## Caenorhabditis elegans C2H2-type domain-containing protein (C16A3.4)

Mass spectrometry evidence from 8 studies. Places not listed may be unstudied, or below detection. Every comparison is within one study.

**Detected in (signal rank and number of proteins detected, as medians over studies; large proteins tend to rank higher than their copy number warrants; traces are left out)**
whole organism  no. 1100 of 4100 (2 studies, 810 to 1400)
whole body  no. 1500 of 5100 (3 studies, 1400 to 2100)
larva  no. 1400 of 3300 (1 study)
young adult  no. 3000 of 5200 (2 studies, 2900 to 3000)

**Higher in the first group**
L3 larvae (exiting dauer) vs dauer larvae, in whole daf-2(e1370) mutant Caenorhabditis elegans larvae: 10x (n=3)

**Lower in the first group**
daf-2(e1370) vs wild type, both at day 15 of adulthood, in whole adult C. elegans worms: 1.5x (n=4)